Putative cathepsin b (V5HDT5), Ixodes ricinus

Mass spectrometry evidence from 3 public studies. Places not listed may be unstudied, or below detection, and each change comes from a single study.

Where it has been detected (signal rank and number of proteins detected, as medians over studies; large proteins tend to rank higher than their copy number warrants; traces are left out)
  midgut; no. 360 of 820 (3 studies, 15 to 590)

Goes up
  midgut of Ixodes ricinus nymphs; fully fed vs unfed: 4.5x (n=3)
  midgut of adult female Ixodes ricinus ticks; 1 day of feeding vs unfed: 2.1x (n=3)
  midgut of adult female Ixodes ricinus ticks; 3 days of feeding vs unfed: 4.7x (n=3)
  midgut of adult female Ixodes ricinus ticks; 5 days of feeding vs unfed: 3.4x (n=3)
  midgut of adult female Ixodes ricinus ticks; 4 days after detachment vs unfed: 2.7x (n=3)